prsA2, Foldase protein PrsA 2, Streptococcus pyogenes

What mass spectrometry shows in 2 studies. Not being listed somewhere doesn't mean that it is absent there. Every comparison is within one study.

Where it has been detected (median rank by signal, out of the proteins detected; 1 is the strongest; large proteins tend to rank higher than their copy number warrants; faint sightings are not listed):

- cultured cells  #160 of 1200 (2 studies, 140 to 180)

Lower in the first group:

- yebC deletion vs wild type, mid-logarithmic phase [Streptococcus pyogenes SF370 (M1 GAS) cells grown in THY medium]: 1.9-fold (n=3)
- yebC deletion vs yebC-complemented deletion strain, mid-logarithmic phase [Streptococcus pyogenes SF370 (M1 GAS) cells grown in THY medium]: 1.7-fold (n=3)
- clpX deletion vs wild type [Streptococcus pyogenes MGAS10870 (emm3) cultures grown in THY broth to exponential phase]: 3.3-fold (n=3)